RHTO_03603 Peroxisomal biogenesis factor 11, Rhodotorula toruloides

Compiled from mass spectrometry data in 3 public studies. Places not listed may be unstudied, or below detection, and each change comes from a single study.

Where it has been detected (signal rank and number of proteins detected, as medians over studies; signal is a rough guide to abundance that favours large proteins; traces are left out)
- cultured cells | #780 of 2800 (3 studies, 590 to 950)

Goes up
- xylose vs glucose as sole carbon source — Rhodotorula toruloides CBS 14 cells grown in batch bioreactor cultures under nitrogen limitation — 1.8x (n=3)
- 168 h late stationary phase vs 48 h exponential phase — Rhodotorula toruloides cells grown on xylose in batch bioreactors — 1.6x (n=3)

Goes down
- adapted strain with 20 mmol/L H2O2 (171 h) vs parental strain without H2O2 (168 h), both in late stationary phase — Rhodotorula toruloides cells grown on xylose in batch bioreactors — 1.7x (n=3)